Title: CCN1 – Cellular communication network factor 1 in Chlorocebus sabaeus

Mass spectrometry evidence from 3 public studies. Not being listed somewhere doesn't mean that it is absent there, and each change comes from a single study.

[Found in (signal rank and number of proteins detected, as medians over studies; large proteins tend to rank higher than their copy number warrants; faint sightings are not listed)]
- COS-7 cells — no. 1500 of 7900 (1 study)
- Vero E6 cells (Chlorocebus sabaeus with Severe acute respiratory syndrome coronavirus 2) — no. 2400 of 5200 (2 studies, 1400 to 3500)
- Vero E6 cells — no. 4000 of 6100 (1 study)